# Os02g0760500 (Os02g0760500 protein) in Oryza sativa [Q6K8D2]

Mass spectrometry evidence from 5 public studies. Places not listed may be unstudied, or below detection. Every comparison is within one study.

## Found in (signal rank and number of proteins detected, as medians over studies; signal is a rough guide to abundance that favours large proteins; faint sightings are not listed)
- seedling	#1700 of 4200 (1 study)
- shoot (Oryza sativa with Rhizoctonia solani)	#2200 of 4300 (1 study)
- shoot	#2600 of 4300 (1 study)
- leaf	#4600 of 7800 (3 studies, 2400 to 6600)

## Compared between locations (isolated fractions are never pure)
- Oryza sativa | seed vs leaf | 3x lower (n=3)